# EZH2 – Histone-lysine N-methyltransferase EZH2 in Homo sapiens (entries 1 to 215 of 431)

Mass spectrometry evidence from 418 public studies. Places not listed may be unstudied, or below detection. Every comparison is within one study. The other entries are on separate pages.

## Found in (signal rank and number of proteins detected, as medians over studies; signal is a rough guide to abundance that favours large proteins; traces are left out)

- Panc 10.05 cells; rank 460 of 5500 (1 study)
- HCT-15 cells; rank 640 of 5400 (1 study)
- Burkitt lymphoma tumor; rank 650 of 4900 (1 study)
- K029A cells; rank 1300 of 6600 (1 study)
- JJN-3 cells; rank 1600 of 8400 (1 study)
- OCI-Ly1 cells; rank 1500 of 7900 (1 study)
- NCI-H929 cells; rank 1600 of 8500 (1 study)
- RC-K8 cells; rank 1600 of 7800 (1 study)
- D283 Med cells; rank 2000 of 9600 (1 study)
- MOLT-4 cells; rank 1500 of 5600 (2 studies, 1300 to 1800)
- T-ALL cells; rank 1900 of 7500 (1 study)
- MO3.13 cells; rank 920 of 1700 (1 study)
- 1321N1 cells; rank 2400 of 11000 (1 study)
- embryoid bodies; rank 2000 of 7200 (1 study)
- KBM-7 cells; rank 2100 of 7500 (1 study)
- cervical squamous cell carcinoma cells; rank 2000 of 6300 (1 study)
- LM2 cells; rank 2300 of 7400 (1 study)
- acute myeloid leukemia cells; rank 1800 of 4300 (1 study)
- OV231 cells; rank 2300 of 7200 (1 study)
- RKO cells; rank 2300 of 7100 (4 studies, 2200 to 3000)
- Ramos cells; rank 1900 of 4500 (3 studies, 1900 to 2500)
- NCI-H660 cells; rank 2800 of 9500 (1 study)
- CD4+ T cells; rank 2600 of 7700 (2 studies, 1400 to 3700)
- SEM cells; rank 2600 of 8100 (1 study)
- THP-1 cells (Homo sapiens with Semliki Forest virus); rank 2100 of 4900 (1 study)
- A549-ACE2 cells; rank 2300 of 6300 (1 study)
- KARPAS-45 cells; rank 1700 of 3400 (1 study)
- Jurkat cells; rank 2400 of 6500 (13 studies, middle half 2000 to 2700)
- Flp-In T-REx 293 cells; rank 2800 of 8300 (1 study)
- RS4;11 cells; rank 2300 of 5800 (1 study)
- 22Rv1 cells; rank 2500 of 6700 (3 studies, 2400 to 4400)
- A549-ACE2 cells (Homo sapiens with Severe acute respiratory syndrome coronavirus 2); rank 2500 of 6300 (1 study)
- SCaBER cells; rank 2300 of 5400 (1 study)
- HL-60 cells; rank 2300 of 5700 (3 studies, 1900 to 3100)
- P12-ICHIKAWA cells; rank 1800 of 3300 (1 study)
- TEX cells; rank 2600 of 6800 (1 study)
- THP-1 cells; rank 2500 of 5900 (12 studies, middle half 2100 to 3000)
- Ewing sarcoma cells; rank 2700 of 7300 (1 study)
- MEL202 R625G-DEG cells; rank 2800 of 7900 (1 study)
- CD8+ CAR-T cells; rank 2600 of 6400 (1 study)
- Kasumi-1 cells; rank 2300 of 5200 (2 studies, 1800 to 2800)
- SNU-C5 cells (Homo sapiens with Escherichia coli); rank 3100 of 9100 (1 study)
- NB4 cells; rank 2500 of 6000 (1 study)
- LS180 cells; rank 3400 of 11000 (1 study)
- ALL-SIL cells; rank 1900 of 3300 (1 study)
- MV4-11 cells; rank 2700 of 6300 (4 studies, 1800 to 4900)
- COR-L24 cells; rank 3100 of 8500 (1 study)
- SNU-C5 cells; rank 3000 of 8000 (1 study)
- cultured cancer cells; rank 3100 of 8300 (1 study)
- HEK293T cells; rank 2800 of 7000 (22 studies, middle half 2200 to 4100)
- HUVEC-CS cells; rank 2600 of 5900 (1 study)
- Flp-In 293 cells; rank 3000 of 7700 (1 study)
- OCI cells; rank 1800 of 2900 (1 study)
- UT-7 cells; rank 2600 of 5900 (1 study)
- CCRF-CEM cells; rank 2100 of 3600 (1 study)
- PEER cells; rank 2000 of 3400 (1 study)
- cancer cell lines; rank 3000 of 7300 (1 study)
- MDA-MB-468 cells; rank 3300 of 8800 (2 studies, 3200 to 3300)
- MDA-MB-231 cells; rank 2700 of 5900 (15 studies, middle half 2500 to 3400)
- SUP-T1 cells; rank 1900 of 3100 (1 study)
- MOLT-16 cells; rank 2000 of 3400 (1 study)
- DLD-1 cells; rank 3100 of 7800 (4 studies, 1800 to 5100)
- Merkel cell carcinoma xenograft tumor (Homo sapiens with Mus musculus); rank 3600 of 11000 (1 study)
- CD4+ CAR-T cells; rank 2500 of 5100 (1 study)
- MFM223 and MDA-MB-231 cells; rank 3000 of 6900 (1 study)
- OVCAR-8 cells; rank 2900 of 6300 (2 studies, 2700 to 3000)
- lymphoma cell lines; rank 3400 of 9100 (1 study)
- MM6 cells; rank 2800 of 5900 (1 study)
- granulosa cells; rank 2800 of 5700 (1 study)
- HPB-ALL cells; rank 2100 of 3200 (1 study)
- HAP1 cells; rank 3100 of 7100 (9 studies, middle half 2800 to 3700)
- iPSC-derived dopaminergic neurons; rank 3400 of 8800 (1 study)
- PLB-985 cells; rank 2900 of 5900 (1 study)
- OV81.2 cells; rank 3200 of 7200 (1 study)
- SU.86.86 cells; rank 3300 of 7900 (1 study)
- bladder cancer cell lines; rank 2600 of 4900 (1 study)
- UM-UC-3 cells; rank 2700 of 5200 (1 study)
- OPM-2 cells; rank 3400 of 8100 (1 study)
- LP-1 cells; rank 3400 of 8100 (1 study)
- SW620 cells; rank 3100 of 6800 (3 studies, 2300 to 4200)
- K562 cells; rank 3000 of 6200 (18 studies, middle half 2400 to 3200)
- H460 cells; rank 3100 of 6500 (1 study)
- HCT116 cells; rank 3100 of 6700 (14 studies, middle half 2700 to 3800)
- JeKo-1 cells; rank 2900 of 5500 (1 study)
- fibroblasts; rank 3400 of 7600 (1 study)
- HEL92.1.7 cells; rank 3000 of 5800 (1 study)
- MIA PaCa-2 cells; rank 3100 of 6500 (4 studies, 2600 to 3600)
- HEK293T cells (Homo sapiens with Severe acute respiratory syndrome coronavirus 2); rank 2800 of 5200 (1 study)
- CD34+ hematopoietic stem/progenitor cells; rank 3300 of 7000 (1 study)
- KMS-34 cells; rank 2700 of 4700 (1 study)
- A549 cells (Homo sapiens with Human adenovirus C serotype 5); rank 2900 of 5600 (1 study)
- OCI-AML3 cells; rank 2800 of 5200 (2 studies, 2800 to 2900)
- T-REx-293 cells; rank 3800 of 8900 (1 study)
- RPMI-8226 cells; rank 3200 of 6200 (2 studies, 3000 to 3300)
- U937 cells; rank 3100 of 5800 (5 studies, 2800 to 4500)
- Huh7 cells (Homo sapiens with Severe acute respiratory syndrome coronavirus 2); rank 3500 of 7600 (1 study)
- HEK293 cells; rank 3400 of 7100 (28 studies, middle half 2900 to 4100)
- PL-21 cells; rank 3100 of 5700 (1 study)
- HT-1080 cells; rank 3800 of 8500 (2 studies, 3400 to 4200)
- MM.1S cells; rank 3100 of 5900 (5 studies, 2500 to 3700)
- MOLM-13 cells; rank 3100 of 5800 (3 studies, 1600 to 4700)
- ML-2 cells; rank 3100 of 5800 (1 study)
- SaOS-2 cells; rank 3000 of 5400 (2 studies, 2400 to 3600)
- Ewing sarcoma xenograft tumors (Homo sapiens with Mus musculus); rank 3100 of 5600 (1 study)
- MD55A3 cells; rank 3600 of 7700 (1 study)
- A375 cells; rank 3500 of 7100 (6 studies, 2700 to 5700)
- SIG-M5 cells; rank 3200 of 5800 (1 study)
- 293T cells (Homo sapiens with Severe acute respiratory syndrome coronavirus 2); rank 3600 of 7600 (1 study)
- HMC3 cells; rank 3800 of 8100 (2 studies, 3400 to 4100)
- EOL-1 cells; rank 3200 of 5900 (1 study)
- 293T cells; rank 3700 of 7600 (1 study)
- iPSC-derived cardioids; rank 2900 of 4600 (1 study)
- induced pluripotent stem cells; rank 3700 of 7800 (10 studies, middle half 2800 to 4200)
- SD-1 cells; rank 3200 of 5700 (1 study)
- THP-1 macrophages; rank 3000 of 4900 (3 studies, 2900 to 3300)
- trophectoderm-like cells; rank 4000 of 8600 (1 study)
- RD cells; rank 3800 of 7700 (2 studies, 3100 to 4400)
- A431 cells; rank 3800 of 8000 (2 studies, 2700 to 5000)
- neural progenitor cells; rank 3700 of 7300 (3 studies, 3400 to 4000)
- BE(2)-C cells; rank 3700 of 7400 (1 study)
- NT2-D1 cells; rank 3000 of 5000 (1 study)
- H1299 cells; rank 3700 of 7500 (2 studies, 2900 to 4500)
- Mono-Mac-6 cells; rank 3300 of 6000 (1 study)
- Huh7 cells; rank 3700 of 7500 (8 studies, middle half 3400 to 4200)
- iPSC-derived neurons; rank 3500 of 6300 (2 studies, 3000 to 3900)
- OCI-AML5 cells; rank 3300 of 5900 (1 study)
- LM3 cells; rank 3200 of 5300 (1 study)
- GP2d cells; rank 3400 of 6200 (1 study)
- iPSC-derived cardiomyocytes; rank 4100 of 8600 (2 studies, 3800 to 4300)
- HCCLM3 cells; rank 3400 of 5800 (1 study)
- gastric cancer cell lines; rank 3800 of 7500 (1 study)
- MCF7 cells; rank 3700 of 7200 (11 studies, middle half 3100 to 4500)
- HEK293 Flp-In cells; rank 4100 of 8400 (1 study)
- HFFF2 cells (Homo sapiens with Human betaherpesvirus 5); rank 3700 of 6800 (1 study)
- iPSC-derived neuronal cells; rank 3900 of 7600 (1 study)
- SK-N-BE(2) cells (Homo sapiens with Human alphaherpesvirus 3); rank 3300 of 5600 (1 study)
- vertebra bone marrow; rank 3300 of 5400 (1 study)
- SK-MEL-239 cells; rank 3000 of 4700 (1 study)
- Huh7 cells (Homo sapiens with MERS coronavirus); rank 3700 of 6900 (1 study)
- MCF10A cells; rank 3600 of 6300 (1 study)
- OCI-AML2 cells; rank 3500 of 6100 (1 study)
- iPSC-derived midbrain progenitor cells; rank 3700 of 6700 (1 study)
- KM12 cells; rank 3700 of 6700 (1 study)
- NCI-H1568 cells; rank 3800 of 7200 (1 study)
- mesenchymal stem cells; rank 3600 of 6300 (1 study)
- SW480 cells; rank 3800 of 6900 (7 studies, 3000 to 4700)
- BT-20 cells; rank 4100 of 8100 (1 study)
- QBI-293 cells; rank 3800 of 7000 (1 study)
- SK-MEL-28 cells; rank 4700 of 11000 (1 study)
- prostate cancer cells; rank 4200 of 8400 (2 studies, 4000 to 4400)
- HEL cells; rank 3400 of 5500 (1 study)
- A375R cells; rank 3500 of 5600 (1 study)
- DAOY cells; rank 3900 of 7000 (1 study)
- MelJuSo cells; rank 3800 of 6700 (1 study)
- SK-N-BE(2) cells; rank 3400 of 5600 (1 study)
- PANC-1 cells; rank 4100 of 7800 (3 studies, 4000 to 5600)
- SUM159PT cells; rank 3800 of 6800 (2 studies, 3000 to 4700)
- HFFF-TERT fibroblasts (Homo sapiens with human cytomegalovirus); rank 3500 of 5800 (1 study)
- peripheral blood AML blasts; rank 3500 of 5500 (1 study)
- HFFF-TERT fibroblasts (Homo sapiens with Vaccinia virus); rank 3900 of 6900 (2 studies)
- PEO1 cells; rank 3700 of 6300 (1 study)
- embryonic stem cells; rank 4000 of 7200 (5 studies, 2400 to 5100)
- BT-549 cells; rank 4100 of 7500 (1 study)
- pancreatic cancer cells; rank 3900 of 7000 (2 studies, 3200 to 4600)
- HFFF-TERT fibroblasts; rank 3900 of 6900 (2 studies, 3900 to 4000)
- LNCaP cells; rank 4200 of 7800 (2 studies, 4000 to 4400)
- ME-1 cells; rank 3600 of 5800 (1 study)
- iPSC-derived neural cells; rank 4300 of 8300 (1 study)
- double-positive cells; rank 3600 of 5800 (1 study)
- LNCaP AI cells; rank 3900 of 6700 (1 study)
- AML cells; rank 3700 of 5800 (2 studies, 3300 to 4100)
- A549 cells; rank 4100 of 7400 (12 studies, middle half 3700 to 4900)
- glioma stem cells; rank 4000 of 6800 (2 studies, 2000 to 5900)
- renal proximal tubular epithelial cells (Homo sapiens with BK polyomavirus); rank 4200 of 7500 (1 study)
- OVCAR-3 cells; rank 4500 of 8700 (2 studies, 3400 to 5600)
- WM239A cells; rank 4100 of 7200 (1 study)
- A673 cells; rank 3900 of 6300 (1 study)
- SH-SY5Y cells; rank 4300 of 8000 (10 studies, middle half 3400 to 4700)
- T cells; rank 3500 of 5100 (1 study)
- A549 cells (Homo sapiens with Simian adenovirus Y25 with Severe acute respiratory syndrome coronavirus 2); rank 3900 of 6400 (1 study)
- giant cell tumor of bone cells; rank 4100 of 7000 (1 study)
- peripheral blood leukemia cells; rank 3600 of 5500 (1 study)
- MAST109 cells; rank 4600 of 8700 (1 study)
- fibroblasts (Homo sapiens with Human betaherpesvirus 5); rank 4100 of 6900 (1 study)
- cerebral organoids; rank 3700 of 5800 (2 studies, 3100 to 4300)
- HaCaT cells (Homo sapiens with Human alphaherpesvirus 1); rank 3700 of 5800 (1 study)
- HaCaT cells; rank 4500 of 8400 (3 studies, 3700 to 4600)
- urothelial cells (Homo sapiens with BK polyomavirus); rank 4300 of 7500 (1 study)
- neurons; rank 3800 of 5800 (1 study)
- HMy2.C1R cells; rank 4400 of 7700 (1 study)
- cultured breast cell line; rank 4100 of 6900 (1 study)
- KCNR cells; rank 4600 of 8700 (1 study)
- glioblastoma cells; rank 4200 of 7200 (1 study)
- LS1034 cells; rank 4400 of 7900 (1 study)
- Calu-3 cells; rank 4300 of 7400 (1 study)
- A549-hACE2 cells; rank 4100 of 6700 (1 study)
- Hs 578T cells; rank 3800 of 5800 (1 study)
- NCI-H1975 cells; rank 4500 of 7900 (1 study)
- SW1463 cells; rank 4700 of 8600 (1 study)
- A549-hACE2 cells (Homo sapiens with Severe acute respiratory syndrome coronavirus 2); rank 4200 of 6700 (1 study)
- foreskin fibroblasts; rank 4300 of 7200 (1 study)
- fibroblasts (Homo sapiens with human cytomegalovirus); rank 4100 of 6600 (1 study)
- osteosarcoma cells; rank 4300 of 7100 (1 study)
- PSN1 cells; rank 4900 of 8900 (1 study)
- Mast97 cells; rank 4800 of 8700 (1 study)
- MNT-1 cells; rank 3900 of 5800 (2 studies, 2400 to 5400)
- mobilized peripheral blood CD34+ cells; rank 4700 of 8300 (1 study)
- stem cell-derived cerebral organoids; rank 3900 of 5600 (1 study)
- blastocyst; rank 3900 of 5800 (1 study)
- U1 cells (Homo sapiens with Human immunodeficiency virus 1); rank 4200 of 6400 (1 study)
- SK-MEL-147 cells; rank 4600 of 8000 (1 study)
- induced neurons; rank 4600 of 7800 (2 studies, 4000 to 5200)
- SKM-1 cells; rank 4000 of 6000 (1 study)
- 1BR3-hTERT cells; rank 4500 of 7400 (1 study)
- Ishikawa cells; rank 4300 of 6800 (1 study)